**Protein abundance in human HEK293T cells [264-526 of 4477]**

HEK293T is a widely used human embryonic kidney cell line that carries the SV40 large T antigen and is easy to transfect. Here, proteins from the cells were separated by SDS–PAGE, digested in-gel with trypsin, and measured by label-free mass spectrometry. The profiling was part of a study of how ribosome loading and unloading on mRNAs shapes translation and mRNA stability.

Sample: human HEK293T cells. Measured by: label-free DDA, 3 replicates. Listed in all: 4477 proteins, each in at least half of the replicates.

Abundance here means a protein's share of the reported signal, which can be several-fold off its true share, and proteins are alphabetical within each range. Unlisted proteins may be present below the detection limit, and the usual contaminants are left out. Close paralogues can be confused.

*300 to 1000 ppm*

| symbol | name |
| --- | --- |
| AARS1 | Alanine--tRNA ligase, cytoplasmic |
| ACAT1 | Acetyl-CoA acetyltransferase, mitochondrial |
| ADH5 | Alcohol dehydrogenase class-3 |
| AIFM1 | Apoptosis-inducing factor 1, mitochondrial |
| AK2 | Adenylate kinase 2, mitochondrial |
| ALYREF | THO complex subunit 4 |
| ANP32B | Acidic leucine-rich nuclear phosphoprotein 32 family member B |
| ANP32E | Acidic leucine-rich nuclear phosphoprotein 32 family member E |
| ANXA6 | Annexin A6 |
| AP1B1 | AP-1 complex subunit beta-1 |
| APEX1 | DNA repair nuclease/redox regulator APEX1 |
| API5 | Apoptosis inhibitor 5 |
| APRT | Adenine phosphoribosyltransferase |
| ARF4 | ADP-ribosylation factor 4 |
| ARPC2 | Actin-related protein 2/3 complex subunit 2 |
| ASNS | Asparagine synthetase [glutamine-hydrolyzing] |
| ATP5F1C | ATP synthase F(1) complex subunit gamma, mitochondrial |
| ATP5PO | ATP synthase peripheral stalk subunit OSCP, mitochondrial |
| BCLAF1 | Bcl-2-associated transcription factor 1 |
| BTF3 | Transcription factor BTF3 |
| BUB3 | Mitotic checkpoint protein BUB3 |
| CACYBP | Calcyclin-binding protein |
| CAD | Multifunctional protein CAD |
| CAP1 | Adenylyl cyclase-associated protein 1 |
| CAPZA1 | F-actin-capping protein subunit alpha-1 |
| CBR1 | Carbonyl reductase [NADPH] 1 |
| CBS | Cystathionine beta-synthase |
| CBX3 | Chromobox protein homolog 3 |
| CHORDC1 | Cysteine and histidine-rich domain-containing protein 1 |
| CKMT1A | Creatine kinase U-type, mitochondrial |
| CLIC1 | Chloride intracellular channel protein 1 |
| COPB1 | Coatomer subunit beta |
| COPB2 | Coatomer subunit beta' |
| COX4I1 | Cytochrome c oxidase subunit 4 isoform 1, mitochondrial |
| COX5A | Cytochrome c oxidase subunit 5A, mitochondrial |
| CSDE1 | Cold shock domain-containing protein E1 |
| CSNK2A1 | Casein kinase II subunit alpha |
| CTPS1 | CTP synthase 1 |
| CYB5R3 | NADH-cytochrome b5 reductase 3 |
| CYCS | Cytochrome c |
| DCTN2 | Dynactin subunit 2 |
| DDOST | Dolichyl-diphosphooligosaccharide--protein glycosyltransferase 48 kDa subunit |
| DDX1 | ATP-dependent RNA helicase DDX1 |
| DDX18 | ATP-dependent RNA helicase DDX18 |
| DEK | Protein DEK |
| DHX30 | ATP-dependent RNA helicase DHX30 |
| DIS3 | Exosome complex exonuclease RRP44 |
| DLD | Dihydrolipoyl dehydrogenase, mitochondrial |
| DNAJA1 | DnaJ homolog subfamily A member 1 |
| DNAJC7 | DnaJ homolog subfamily C member 7 |
| ECHS1 | Enoyl-CoA hydratase, mitochondrial |
| EIF2S1 | Eukaryotic translation initiation factor 2 subunit 1 |
| EIF2S3 | Eukaryotic translation initiation factor 2 subunit 3 |
| EIF3CL | Eukaryotic translation initiation factor 3 subunit C-like protein |
| EIF3E | Eukaryotic translation initiation factor 3 subunit E |
| EIF3F | Eukaryotic translation initiation factor 3 subunit F |
| EIF3I | Eukaryotic translation initiation factor 3 subunit I |
| EIF3L | Eukaryotic translation initiation factor 3 subunit L |
| EIF3M | Eukaryotic translation initiation factor 3 subunit M |
| EIF4G1 | Eukaryotic translation initiation factor 4 gamma 1 |
| ERP29 | Endoplasmic reticulum resident protein 29 |
| ESD | S-formylglutathione hydrolase |
| ETFA | Electron transfer flavoprotein subunit alpha, mitochondrial |
| ETFB | Electron transfer flavoprotein subunit beta |
| EZR | Ezrin |
| FARSB | Phenylalanine--tRNA ligase beta subunit |
| FLNA | Filamin-A |
| FUS | RNA-binding protein FUS |
| G3BP1 | Ras GTPase-activating protein-binding protein 1 |
| GARS1 | Glycine--tRNA ligase |
| GLOD4 | Glyoxalase domain-containing protein 4 |
| GLRX3 | Glutaredoxin-3 |
| GMPS | GMP synthase [glutamine-hydrolyzing] |
| GNL3 | Guanine nucleotide-binding protein-like 3 |
| GOT1 | Aspartate aminotransferase, cytoplasmic |
| GSTO1 | Glutathione S-transferase omega-1 |
| GTF2B | Transcription initiation factor IIB |
| GTF2I | General transcription factor II-I |
| H2AZ1 | Histone H2A.Z |
| HADHA | Trifunctional enzyme subunit alpha, mitochondrial |
| HADHB | Trifunctional enzyme subunit beta, mitochondrial |
| HDGF | Hepatoma-derived growth factor |
| HDLBP | Vigilin |
| HEATR1 | HEAT repeat-containing protein 1 |
| HK1 | Hexokinase-1 |
| HMGB3 | High mobility group protein B3 |
| HNRNPAB | Heterogeneous nuclear ribonucleoprotein A/B |
| HNRNPF | Heterogeneous nuclear ribonucleoprotein F |
| HNRNPH3 | Heterogeneous nuclear ribonucleoprotein H3 |
| HSD17B10 | 3-hydroxyacyl-CoA dehydrogenase type-2 |
| HSD17B12 | Very-long-chain 3-oxoacyl-CoA reductase |
| HSPA4L | Heat shock 70 kDa protein 4L |
| HYOU1 | Hypoxia up-regulated protein 1 |
| IPO4 | Importin-4 |
| IPO7 | Importin-7 |
| IQGAP1 | Ras GTPase-activating-like protein IQGAP1 |
| IRS4 | Insulin receptor substrate 4 |
| KCTD12 | BTB/POZ domain-containing protein KCTD12 |
| KHDRBS1 | KH domain-containing, RNA-binding, signal transduction-associated protein 1 |
| LARS1 | Leucine--tRNA ligase, cytoplasmic |
| LMNB1 | Lamin-B1 |
| LTA4H | Leukotriene A-4 hydrolase |
| MAGOH | Protein mago nashi homolog |
| MAPRE1 | Microtubule-associated protein RP/EB family member 1 |
| MARS1 | Methionine--tRNA ligase, cytoplasmic |
| MAT2A | S-adenosylmethionine synthase isoform type-2 |
| MCM2 | DNA replication licensing factor MCM2 |
| MCM3 | DNA replication licensing factor MCM3 |
| MCM4 | DNA replication licensing factor MCM4 |
| MCM5 | DNA replication licensing factor MCM5 |
| MCM6 | DNA replication licensing factor MCM6 |
| MCM7 | DNA replication licensing factor MCM7 |
| MRTO4 | mRNA turnover protein 4 homolog |
| MTCH2 | Mitochondrial carrier homolog 2 |
| MYH10 | Myosin-10 |
| MYL6 | Myosin light polypeptide 6 |
| NAA15 | N-alpha-acetyltransferase 15, NatA auxiliary subunit |
| NAP1L1 | Nucleosome assembly protein 1-like 1 |
| NARS1 | Asparagine--tRNA ligase, cytoplasmic |
| NASP | Nuclear autoantigenic sperm protein |
| NAT10 | RNA cytidine acetyltransferase |
| NCAPD2 | Condensin complex subunit 1 |
| NDUFB3 | NADH dehydrogenase [ubiquinone] 1 beta subcomplex subunit 3 |
| NOP56 | Nucleolar protein 56 |
| NOP58 | Nucleolar protein 58 |
| NPEPPS | Puromycin-sensitive aminopeptidase |
| NUDT21 | Cleavage and polyadenylation specificity factor subunit 5 |
| NUDT5 | ADP-sugar pyrophosphatase |
| OTUB1 | Ubiquitin thioesterase OTUB1 |
| PCMT1 | Protein-L-isoaspartate(D-aspartate) O-methyltransferase |
| PDCD11 | Protein RRP5 homolog |
| PDCD5 | Programmed cell death protein 5 |
| PDCD6IP | Programmed cell death 6-interacting protein |
| PDHB | Pyruvate dehydrogenase E1 component subunit beta, mitochondrial |
| PDIA4 | Protein disulfide-isomerase A4 |
| PDIA6 | Protein disulfide-isomerase A6 |
| PFAS | Phosphoribosylformylglycinamidine synthase |
| PGAM5 | Serine/threonine-protein phosphatase PGAM5, mitochondrial |
| PGD | 6-phosphogluconate dehydrogenase, decarboxylating |
| PGRMC1 | Membrane-associated progesterone receptor component 1 |
| PITPNB | Phosphatidylinositol transfer protein beta isoform |
| PNP | Purine nucleoside phosphorylase |
| PPP2CB | Serine/threonine-protein phosphatase 2A catalytic subunit beta isoform |
| PRDX4 | Peroxiredoxin-4 |
| PRDX5 | Peroxiredoxin-5, mitochondrial |
| PRKCSH | Glucosidase 2 subunit beta |
| PRKDC | DNA-dependent protein kinase catalytic subunit |
| PRMT1 | Protein arginine N-methyltransferase 1 |
| PRMT5 | Protein arginine N-methyltransferase 5 |
| PRPF19 | Pre-mRNA-processing factor 19 |
| PSMA1 | Proteasome subunit alpha type-1 |
| PSMA2 | Proteasome subunit alpha type-2 |
| PSMA3 | Proteasome subunit alpha type-3 |
| PSMA4 | Proteasome subunit alpha type-4 |
| PSMA5 | Proteasome subunit alpha type-5 |
| PSMA6 | Proteasome subunit alpha type-6 |
| PSMA7 | Proteasome subunit alpha type-7 |
| PSMB1 | Proteasome subunit beta type-1 |
| PSMB2 | Proteasome subunit beta type-2 |
| PSMB3 | Proteasome subunit beta type-3 |
| PSMB4 | Proteasome subunit beta type-4 |
| PSMB5 | Proteasome subunit beta type-5 |
| PSMC2 | 26S proteasome regulatory subunit 7 |
| PSMC3 | 26S proteasome regulatory subunit 6A |
| PSMC5 | 26S proteasome regulatory subunit 8 |
| PSMD1 | 26S proteasome non-ATPase regulatory subunit 1 |
| PSMD11 | 26S proteasome non-ATPase regulatory subunit 11 |
| PSMD13 | 26S proteasome non-ATPase regulatory subunit 13 |
| PSMD2 | 26S proteasome non-ATPase regulatory subunit 2 |
| PSMD3 | 26S proteasome non-ATPase regulatory subunit 3 |
| PSMD6 | 26S proteasome non-ATPase regulatory subunit 6 |
| PSMD8 | 26S proteasome non-ATPase regulatory subunit 8 |
| PTGES3 | Prostaglandin E synthase 3 |
| PUF60 | Poly(U)-binding-splicing factor PUF60 |
| PYCR2 | Pyrroline-5-carboxylate reductase 2 |
| PYGL | Glycogen phosphorylase, liver form |
| QARS1 | Glutamine--tRNA ligase |
| RAB11B | Ras-related protein Rab-11B |
| RAB5C | Ras-related protein Rab-5C |
| RAB7A | Ras-related protein Rab-7a |
| RAC1 | Ras-related C3 botulinum toxin substrate 1 |
| RANBP1 | Ran-specific GTPase-activating protein |
| RANGAP1 | Ran GTPase-activating protein 1 |
| RBM14 | RNA-binding protein 14 |
| RBM39 | RNA-binding protein 39 |
| RBMX | RNA-binding motif protein, X chromosome |
| RCC1 | Regulator of chromosome condensation |
| RCC2 | Protein RCC2 |
| RPA1 | Replication protein A 70 kDa DNA-binding subunit |
| RPL28 | Large ribosomal subunit protein eL28 |
| RPL31 | Large ribosomal subunit protein eL31 |
| RPL32 | Large ribosomal subunit protein eL32 |
| RPL34 | Large ribosomal subunit protein eL34 |
| RPL36 | Large ribosomal subunit protein eL36 |
| RPL38 | Large ribosomal subunit protein eL38 |
| RPL9 | Large ribosomal subunit protein uL6 |
| RPN1 | Dolichyl-diphosphooligosaccharide--protein glycosyltransferase subunit 1 |
| RPN2 | Dolichyl-diphosphooligosaccharide--protein glycosyltransferase subunit 2 |
| RPS17 | Small ribosomal subunit protein eS17 |
| RPS23 | Small ribosomal subunit protein uS12 |
| RPS24 | Small ribosomal subunit protein eS24 |
| RPS27 | Small ribosomal subunit protein eS27 |
| RRM1 | Ribonucleoside-diphosphate reductase large subunit |
| RSL1D1 | Ribosomal L1 domain-containing protein 1 |
| RTCB | RNA-splicing ligase RtcB homolog |
| RTRAF | RNA transcription, translation and transport factor protein |
| SAR1A | Small COPII coat GTPase SAR1A |
| SARS1 | Serine--tRNA ligase, cytoplasmic |
| SBDS | Ribosome maturation protein SBDS |
| SERBP1 | SERPINE1 mRNA-binding protein 1 |
| SERPINH1 | Serpin H1 |
| SET | Protein SET |
| SF3A1 | Splicing factor 3A subunit 1 |
| SF3B1 | Splicing factor 3B subunit 1 |
| SF3B2 | Splicing factor 3B subunit 2 |
| SFXN1 | Sideroflexin-1 |
| SLC25A11 | Mitochondrial 2-oxoglutarate/malate carrier protein |
| SLC25A6 | ADP/ATP translocase 3 |
| SLC3A2 | Amino acid transporter heavy chain SLC3A2 |
| SMARCA5 | SWI/SNF-related matrix-associated actin-dependent regulator of chromatin subfamily A member 5 |
| SMC2 | Structural maintenance of chromosomes protein 2 |
| SMC3 | Structural maintenance of chromosomes protein 3 |
| SND1 | Staphylococcal nuclease domain-containing protein 1 |
| SNRPA | U1 small nuclear ribonucleoprotein A |
| SNRPA1 | U2 small nuclear ribonucleoprotein A' |
| SNRPD2 | Small nuclear ribonucleoprotein Sm D2 |
| SNRPD3 | Small nuclear ribonucleoprotein Sm D3 |
| SNRPE | Small nuclear ribonucleoprotein E |
| SRM | Spermidine synthase |
| SRPRB | Signal recognition particle receptor subunit beta |
| SRSF2 | Serine/arginine-rich splicing factor 2 |
| SRSF3 | Serine/arginine-rich splicing factor 3 |
| SRSF6 | Serine/arginine-rich splicing factor 6 |
| SRSF9 | Serine/arginine-rich splicing factor 9 |
| SSB | Lupus La protein |
| SSBP1 | Single-stranded DNA-binding protein, mitochondrial |
| STRAP | Serine-threonine kinase receptor-associated protein |
| SUB1 | Activated RNA polymerase II transcriptional coactivator p15 |
| SUPT16H | FACT complex subunit SPT16 |
| SYNCRIP | Heterogeneous nuclear ribonucleoprotein Q |
| TBCA | Tubulin-specific chaperone A |
| TFRC | Transferrin receptor protein 1 |
| TMEM33 | Transmembrane protein 33 |
| TNPO1 | Transportin-1 |
| TOP1 | DNA topoisomerase 1 |
| TOP2A | DNA topoisomerase 2-alpha |
| TPT1 | Translationally-controlled tumor protein |
| TUBA4A | Tubulin alpha-4A chain |
| TUBB4B | Tubulin beta-4B chain |
| TXN | Thioredoxin |
| TXNDC5 | Thioredoxin domain-containing protein 5 |
| U2AF1 | Splicing factor U2AF 35 kDa subunit |
| UBE2N | Ubiquitin-conjugating enzyme E2 N |
| UBE2V2 | Ubiquitin-conjugating enzyme E2 variant 2 |
| UPF1 | Regulator of nonsense transcripts 1 |
| UQCRC1 | Cytochrome b-c1 complex subunit 1, mitochondrial |
| USP47 | Ubiquitin carboxyl-terminal hydrolase 47 |
| VARS1 | Valine--tRNA ligase |
| VCL | Vinculin |
| VDAC3 | Non-selective voltage-gated ion channel VDAC3 |
| VPS35 | Vacuolar protein sorting-associated protein 35 |
| YWHAB | 14-3-3 protein beta/alpha |
| YWHAQ | 14-3-3 protein theta |